## VRK3 (Protein kinase domain-containing protein), Gallus gallus

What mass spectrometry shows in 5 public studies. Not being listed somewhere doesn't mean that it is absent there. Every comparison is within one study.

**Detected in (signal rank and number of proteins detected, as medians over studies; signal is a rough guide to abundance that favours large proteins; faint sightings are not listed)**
- bursa of Fabricius (Gallus gallus with Reticuloendotheliosis virus) | no. 2200 of 5600 (1 study)
- chondrogenic micromass culture | no. 3300 of 5900 (1 study)
- liver | no. 3200 of 5300 (1 study)
- midbrain | no. 3900 of 5800 (1 study)
- brain | no. 4200 of 6300 (1 study)

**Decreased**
- day 15 vs day 1 of chondrogenic culture [chondrogenic micromass cultures from chicken embryonic limb bud chondroprogenitor cells]: 4.9× (n=3)
- day 6 vs day 1 of chondrogenic culture [chondrogenic micromass cultures from chicken embryonic limb bud chondroprogenitor cells]: 1.8× (n=3)